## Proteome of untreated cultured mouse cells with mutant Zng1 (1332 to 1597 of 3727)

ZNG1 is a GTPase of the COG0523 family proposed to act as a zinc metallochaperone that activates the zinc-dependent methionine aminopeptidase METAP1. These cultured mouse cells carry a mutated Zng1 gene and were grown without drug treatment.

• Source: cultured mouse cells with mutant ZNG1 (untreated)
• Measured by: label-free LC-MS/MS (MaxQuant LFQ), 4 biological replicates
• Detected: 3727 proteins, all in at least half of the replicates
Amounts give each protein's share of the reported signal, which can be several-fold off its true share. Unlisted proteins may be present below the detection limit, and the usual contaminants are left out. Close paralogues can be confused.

| gene name | protein | share (ppm) |
| --- | --- | --- |
| Plscr1 | Phospholipid scramblase 1 | 120 |
| Pak1ip1 | p21-activated protein kinase-interacting protein 1 | 120 |
| Eif2b5 | Translation initiation factor eIF2B subunit epsilon | 120 |
| Gtpbp1 | GTP-binding protein 1 | 120 |
| Ugt1a7 | UDP-glucuronosyltransferase 1A7 | 120 |
| Slc7a1 | High affinity cationic amino acid transporter 1 | 120 |
| Stx6 | Syntaxin-6 | 120 |
| Src | Proto-oncogene tyrosine-protein kinase Src | 120 |
| Suclg2 | Succinate--CoA ligase [GDP-forming] subunit beta, mitochondrial | 120 |
| Rab18 | Ras-related protein Rab-18 | 120 |
| Gfus | GDP-L-fucose synthase | 120 |
| Ube2o | (E3-independent) E2 ubiquitin-conjugating enzyme UBE2O | 120 |
| Stt3a | Dolichyl-diphosphooligosaccharide--protein glycosyltransferase subunit STT3A | 120 |
| Mtdh | Protein LYRIC | 120 |
| Sqor | Sulfide:quinone oxidoreductase, mitochondrial | 120 |
| Bud31 | Protein BUD31 homolog | 120 |
| Peg3 | Paternally-expressed gene 3 protein | 120 |
| Lad1 | Ladinin-1 | 120 |
| Nxf1 | Nuclear RNA export factor 1 | 120 |
| Plaa | Phospholipase A-2-activating protein | 120 |
| Cox7a2l | Cytochrome c oxidase subunit 7A2-like, mitochondrial | 120 |
| Mrto4 | mRNA turnover protein 4 homolog | 120 |
| Sec63 | Translocation protein SEC63 homolog | 120 |
| Hp1bp3 | Heterochromatin protein 1-binding protein 3 | 120 |
| Stt3b | Dolichyl-diphosphooligosaccharide--protein glycosyltransferase subunit STT3B | 120 |
| Rab8a | Ras-related protein Rab-8A | 120 |
| Tcof1 | Treacle protein | 110 |
| Gfm1 | Elongation factor G, mitochondrial | 110 |
| Clpp | ATP-dependent Clp protease proteolytic subunit, mitochondrial | 110 |
| Epm2aip1 | EPM2A-interacting protein 1 | 110 |
| Hpcal1 | Hippocalcin-like protein 1 | 110 |
| Prkag1 | 5'-AMP-activated protein kinase subunit gamma-1 | 110 |
| Gps1 | COP9 signalosome complex subunit 1 | 110 |
| Ykt6 | Synaptobrevin homolog YKT6 | 110 |
| Micos13 | MICOS complex subunit MIC13 | 110 |
| Arl1 | ADP-ribosylation factor-like protein 1 | 110 |
| Tbcb | Tubulin-folding cofactor B | 110 |
| Txn2 | Thioredoxin, mitochondrial | 110 |
| Pfdn2 | Prefoldin subunit 2 | 110 |
| Ncapg | Non-SMC condensin I complex, subunit G | 110 |
| Slc25a20 | Mitochondrial carnitine/acylcarnitine carrier protein | 110 |
| Tra2b | Transformer-2 protein homolog beta | 110 |
| Cisd1 | CDGSH iron-sulfur domain-containing protein 1 | 110 |
| Dctn1 | Dynactin subunit 1 | 110 |
| Uchl1 | Ubiquitin carboxyl-terminal hydrolase isozyme L1 | 110 |
| Tes | Testin | 110 |
| Acsl1 | Long-chain-fatty-acid--CoA ligase 1 | 110 |
| Cstf1 | Cleavage stimulation factor subunit 1 | 110 |
| Psip1 | PC4 and SFRS1-interacting protein | 110 |
| Nqo1 | NAD(P)H dehydrogenase [quinone] 1 | 110 |
| Cfdp1 | Craniofacial development protein 1 | 110 |
| Gtf2f2 | General transcription factor IIF subunit 2 | 110 |
| Aldh9a1 | 4-trimethylaminobutyraldehyde dehydrogenase | 110 |
| Glo1 | Lactoylglutathione lyase | 110 |
| Apmap | Adipocyte plasma membrane-associated protein | 110 |
| Bag2 | BAG family molecular chaperone regulator 2 | 110 |
| Ppat | Amidophosphoribosyltransferase | 110 |
| Hip1r | Huntingtin-interacting protein 1-related protein | 110 |
| Jmjd6 | Bifunctional arginine demethylase and lysyl-hydroxylase JMJD6 | 110 |
| Gaa | Lysosomal alpha-glucosidase | 110 |
| Smu1 | WD40 repeat-containing protein SMU1 | 110 |
| Ddx23 | Probable ATP-dependent RNA helicase DDX23 | 110 |
| Srsf11 | Serine and arginine-rich splicing factor 11 | 110 |
| Cisd2 | CDGSH iron-sulfur domain-containing protein 2 | 110 |
| Pxn | Paxillin | 110 |
| Prpf4 | U4/U6 small nuclear ribonucleoprotein Prp4 | 110 |
| Nsf | Vesicle-fusing ATPase | 110 |
| Tial1 | Nucleolysin TIAR | 110 |
| Nomo1 | BOS complex subunit NOMO1 | 110 |
| Mvp | Major vault protein | 110 |
| Trnt1 | CCA tRNA nucleotidyltransferase 1, mitochondrial | 110 |
| Wasl | Actin nucleation-promoting factor WASL | 110 |
| Ppp1cc | Serine/threonine-protein phosphatase PP1-gamma catalytic subunit | 110 |
| Dap3 | Small ribosomal subunit protein mS29 | 110 |
| Znf638 | Zinc finger protein 638 | 110 |
| Cdc42bpb | Serine/threonine-protein kinase MRCK beta | 110 |
| Tsr1 | Pre-rRNA-processing protein TSR1 homolog | 110 |
| Emc8 | ER membrane protein complex subunit 8 | 110 |
| Prkar2a | cAMP-dependent protein kinase type II-alpha regulatory subunit | 110 |
| Ppp1r14b | Protein phosphatase 1 regulatory subunit 14B | 110 |
| Lpp | Lipoma-preferred partner homolog | 110 |
| Ranbp2 | E3 SUMO-protein ligase RanBP2 | 110 |
| Niban2 | Protein Niban 2 | 110 |
| Ptbp3 | Polypyrimidine tract-binding protein 3 | 110 |
| Stk24 | Serine/threonine-protein kinase 24 | 110 |
| Ppp1r8 | Nuclear inhibitor of protein phosphatase 1 | 110 |
| Pelp1 | Proline-, glutamic acid- and leucine-rich protein 1 | 110 |
| Epb41l3 | Band 4.1-like protein 3 | 110 |
| Zpr1 | Zinc finger protein ZPR1 | 110 |
| Chchd2 | Coiled-coil-helix-coiled-coil-helix domain-containing protein 2 | 110 |
| Cops8 | COP9 signalosome complex subunit 8 | 110 |
| Ccar2 | Cell cycle and apoptosis regulator protein 2 | 110 |
| Scfd1 | Sec1 family domain-containing protein 1 | 110 |
| Ftsj1 | tRNA (cytidine(32)/guanosine(34)-2'-O)-methyltransferase | 110 |
| Ppp5c | Serine/threonine-protein phosphatase 5 | 110 |
| Prpf6 | Pre-mRNA-processing factor 6 | 110 |
| Smc4 | Structural maintenance of chromosomes protein 4 | 110 |
| Rtn1 | Reticulon-1 | 110 |
| Yme1l1 | ATP-dependent zinc metalloprotease YME1L1 | 110 |
| Rbmxl1/Rbmx | RNA binding motif protein, X-linked-like-1 | 110 |
| Zw10 | Centromere/kinetochore protein zw10 homolog | 110 |
| Pspc1 | Paraspeckle component 1 | 110 |
| Ptcd3 | Small ribosomal subunit protein mS39 | 110 |
| C3 | Complement C3 | 110 |
| Cpox | Oxygen-dependent coproporphyrinogen-III oxidase, mitochondrial | 110 |
| Nol6 | Nucleolar protein 6 | 110 |
| Mrpl10 | Large ribosomal subunit protein uL10m | 110 |
| Arfgap2 | ADP-ribosylation factor GTPase-activating protein 2 | 110 |
| Psmg3 | Proteasome assembly chaperone 3 | 110 |
| Ctnna2 | Catenin alpha-2 | 110 |
| Egfr | Epidermal growth factor receptor | 110 |
| Cers2 | Ceramide synthase 2 | 110 |
| Dnajc5 | DnaJ homolog subfamily C member 5 | 110 |
| Cxadr | Coxsackievirus and adenovirus receptor homolog | 110 |
| Unc45a | Protein unc-45 homolog A | 110 |
| Asl | Argininosuccinate lyase | 110 |
| Smndc1 | Survival of motor neuron-related-splicing factor 30 | 110 |
| Sgpl1 | Sphingosine-1-phosphate lyase 1 | 110 |
| Ppp1r2 | Protein phosphatase inhibitor 2 | 100 |
| Stxbp2 | Syntaxin-binding protein 2 | 100 |
| Akr7a2 | Aflatoxin B1 aldehyde reductase member 2 | 100 |
| Ube2z | Ubiquitin-conjugating enzyme E2 Z | 100 |
| Igf2bp2 | Insulin-like growth factor 2 mRNA-binding protein 2 | 100 |
| Smarca5 | SWI/SNF-related matrix-associated actin-dependent regulator of chromatin subfamily A member 5 | 100 |
| Mmgt1 | ER membrane protein complex subunit 5 | 100 |
| Rnaseh2a | Ribonuclease H2 subunit A | 100 |
| Apeh | Acylamino-acid-releasing enzyme | 100 |
| Ddx18 | ATP-dependent RNA helicase DDX18 | 100 |
| Gtf2f1 | General transcription factor IIF subunit 1 | 100 |
| Rrm1 | Ribonucleoside-diphosphate reductase large subunit | 100 |
| Anxa8 | Annexin A8 | 100 |
| Ctcf | Transcriptional repressor CTCF | 100 |
| Arf6 | ADP-ribosylation factor 6 | 100 |
| Dnajc8 | DnaJ homolog subfamily C member 8 | 100 |
| Pdcd10 | Programmed cell death protein 10 | 100 |
| Pbdc1 | Protein PBDC1 | 100 |
| Arhgap1 | Rho GTPase-activating protein 1 | 100 |
| Smarcc1 | SWI/SNF complex subunit SMARCC1 | 100 |
| Sh3glb1 | Endophilin-B1 | 100 |
| Erlin2 | Erlin-2 | 100 |
| Vrk1 | Serine/threonine-protein kinase VRK1 | 100 |
| Denr | Density-regulated protein | 100 |
| Cyrib | CYFIP-related Rac1 interactor B | 100 |
| Top2a | DNA topoisomerase 2-alpha | 100 |
| Cltb | Clathrin light chain B | 100 |
| Ndufa11 | NADH dehydrogenase [ubiquinone] 1 alpha subcomplex subunit 11 | 100 |
| Ints7 | Integrator complex subunit 7 | 100 |
| Gga1 | ADP-ribosylation factor-binding protein GGA1 | 100 |
| Dnajc2 | DnaJ homolog subfamily C member 2 | 100 |
| Cd9 | CD9 antigen | 100 |
| Stam2 | Signal transducing adapter molecule 2 | 100 |
| Txndc9 | Thioredoxin domain-containing protein 9 | 100 |
| RtcA | RNA 3'-terminal phosphate cyclase | 100 |
| Fkbp8 | Peptidyl-prolyl cis-trans isomerase FKBP8 | 100 |
| Zc3h15 | Zinc finger CCCH domain-containing protein 15 | 100 |
| Vamp3 | Vesicle-associated membrane protein 3 | 100 |
| Mydgf | Myeloid-derived growth factor | 100 |
| Hexim1 | Protein HEXIM1 | 100 |
| Msh6 | DNA mismatch repair protein Msh6 | 100 |
| Tomm20 | Mitochondrial import receptor subunit TOM20 homolog | 100 |
| Dis3 | Exosome complex exonuclease RRP44 | 100 |
| Raly | RNA-binding protein Raly | 100 |
| Sdad1 | Protein SDA1 homolog | 100 |
| Prpf40a | Pre-mRNA-processing factor 40 homolog A | 100 |
| Papola | Poly(A) polymerase alpha | 100 |
| Ehd4 | EH domain-containing protein 4 | 100 |
| Lamtor1 | Ragulator complex protein LAMTOR1 | 100 |
| Cdk6 | Cyclin-dependent kinase 6 | 100 |
| Twf2 | Twinfilin-2 | 100 |
| Ap2a1 | AP-2 complex subunit alpha-1 | 100 |
| Eral1 | GTPase Era, mitochondrial | 100 |
| Clptm1 | Putative lipid scramblase CLPTM1 | 100 |
| Pfdn4 | Prefoldin subunit 4 | 100 |
| Numa1 | Nuclear mitotic apparatus protein 1 | 100 |
| Ap1g1 | AP-1 complex subunit gamma-1 | 100 |
| Casp3 | Caspase-3 | 100 |
| Tiprl | TIP41-like protein | 100 |
| Hdhd2 | Haloacid dehalogenase-like hydrolase domain-containing protein 2 | 100 |
| Pgs1 | CDP-diacylglycerol--glycerol-3-phosphate 3-phosphatidyltransferase, mitochondrial | 100 |
| Comt | Catechol O-methyltransferase | 100 |
| Psmd9 | 26S proteasome non-ATPase regulatory subunit 9 | 100 |
| Cgn | Cingulin | 99 |
| Uqcrq | Cytochrome b-c1 complex subunit 8 | 99 |
| Pop1 | Processing of precursor 1, ribonuclease P/MRP family, (S. cerevisiae) | 99 |
| Exosc7 | Exosome complex exonuclease RRP42 | 99 |
| Slc25a1 | Tricarboxylate transport protein, mitochondrial | 99 |
| Nubp2 | Cytosolic Fe-S cluster assembly factor NUBP2 | 99 |
| Ppih | Peptidyl-prolyl cis-trans isomerase H | 99 |
| Snx3 | Sorting nexin-3 | 99 |
| Xpo5 | Exportin-5 | 99 |
| Hmga1 | High mobility group protein HMG-I/HMG-Y | 99 |
| Adk | Adenosine kinase | 99 |
| Bola2 | BolA-like protein 2 | 99 |
| Myo5a | Unconventional myosin-Va | 99 |
| Glg1 | Golgi apparatus protein 1 | 99 |
| Aarsd1 | Alanyl-tRNA editing protein Aarsd1 | 98 |
| Hells | Lymphocyte-specific helicase | 98 |
| Hm13 | Signal peptide peptidase | 98 |
| Smn1 | Survival motor neuron protein | 98 |
| Tmed4 | Transmembrane emp24 domain-containing protein 4 | 98 |
| Pdlim7 | PDZ and LIM domain protein 7 | 98 |
| Ppp4r2 | Serine/threonine-protein phosphatase 4 regulatory subunit 2 | 98 |
| Fam114a2 | Protein FAM114A2 | 98 |
| Elovl5 | Very long chain fatty acid elongase 5 | 98 |
| Acad9 | Complex I assembly factor ACAD9, mitochondrial | 98 |
| Trim25 | E3 ubiquitin/ISG15 ligase TRIM25 | 97 |
| Atp13a1 | Endoplasmic reticulum transmembrane helix translocase | 97 |
| Cul4b | Cullin-4B | 97 |
| Gtpbp4 | GTP-binding protein 4 | 97 |
| Colgalt1 | Procollagen galactosyltransferase 1 | 97 |
| Gcsh | Glycine cleavage system H protein, mitochondrial | 97 |
| Ttc1 | Tetratricopeptide repeat protein 1 | 97 |
| Mrps35 | Small ribosomal subunit protein mS35 | 97 |
| Edf1 | Endothelial differentiation-related factor 1 | 97 |
| Dnaja2 | DnaJ homolog subfamily A member 2 | 97 |
| Las1l | Ribosomal biogenesis protein LAS1L | 97 |
| Ikbkb | Inhibitor of nuclear factor kappa-B kinase subunit beta | 97 |
| Ivd | Isovaleryl-CoA dehydrogenase, mitochondrial | 97 |
| RO60 | RNA-binding protein Ro60 | 96 |
| Pgm3 | Phosphoacetylglucosamine mutase | 96 |
| Stard5 | StAR-related lipid transfer protein 5 | 96 |
| Snx9 | Sorting nexin-9 | 96 |
| Kgd4 | Alpha-ketoglutarate dehydrogenase component 4 | 96 |
| Pgm2 | Phosphopentomutase | 96 |
| Bcap31 | B-cell receptor-associated protein 31 | 96 |
| Lima1 | LIM domain and actin-binding protein 1 | 96 |
| Plcg1 | 1-phosphatidylinositol 4,5-bisphosphate phosphodiesterase gamma-1 | 96 |
| Pcnp | PEST proteolytic signal-containing nuclear protein | 96 |
| Ddx46 | Probable ATP-dependent RNA helicase DDX46 | 96 |
| Elp1 | Elongator complex protein 1 | 95 |
| Mrpl49 | Large ribosomal subunit protein mL49 | 95 |
| Rab32 | Ras-related protein Rab-32 | 95 |
| Prim1 | DNA primase small subunit | 95 |
| Smad2 | Mothers against decapentaplegic homolog 2 | 95 |
| Pole3 | DNA polymerase epsilon subunit 3 | 95 |
| Ctc1 | CST complex subunit CTC1 | 95 |
| Pds5a | Sister chromatid cohesion protein PDS5 homolog A | 95 |
| Ubl4a | Ubiquitin-like protein 4A | 95 |
| Dnajc11 | DnaJ homolog subfamily C member 11 | 95 |
| Pdxdc1 | Pyridoxal-dependent decarboxylase domain-containing protein 1 | 95 |
| Gltp | Glycolipid transfer protein | 94 |
| Trmt2a | tRNA (uracil-5-)-methyltransferase homolog A | 94 |
| Llgl2 | LLGL scribble cell polarity complex component 2 | 94 |
| Tm9sf3 | Transmembrane 9 superfamily member 3 | 94 |
| Gnai3 | Guanine nucleotide-binding protein G(i) subunit alpha-3 | 94 |
| Ctnnbl1 | Beta-catenin-like protein 1 | 94 |
| Arhgef2 | Rho guanine nucleotide exchange factor 2 | 94 |
| Ccar1 | Cell division cycle and apoptosis regulator protein 1 | 94 |
| Taf15 | TAF15 RNA polymerase II, TATA box binding protein (TBP)-associated factor | 94 |
| Ppp4c | Serine/threonine-protein phosphatase 4 catalytic subunit | 93 |
| Thoc3 | THO complex subunit 3 | 93 |
| Nfu1 | NFU1 iron-sulfur cluster scaffold homolog, mitochondrial | 93 |
| Efhd2 | EF-hand domain-containing protein D2 | 93 |
| Hsd17b7 | 3-keto-steroid reductase/17-beta-hydroxysteroid dehydrogenase 7 | 93 |
| Sco2 | Protein SCO2 homolog, mitochondrial | 93 |
| Map1lc3b | Microtubule-associated protein 1 light chain 3 beta | 93 |
| Coa7 | Cytochrome c oxidase assembly factor 7 | 93 |
| Srp14 | Signal recognition particle 14 kDa protein | 93 |
| Eppk1 | Epiplakin | 93 |
| Atl2 | Atlastin-2 | 93 |
| Rhpn2 | Rhophilin-2 | 93 |
| Msh2 | DNA mismatch repair protein Msh2 | 93 |
| Mrps5 | Small ribosomal subunit protein uS5m | 92 |
| Uhrf1 | E3 ubiquitin-protein ligase UHRF1 | 92 |
| Plp2 | Proteolipid protein 2 | 92 |
| Heatr3 | HEAT repeat-containing protein 3 | 92 |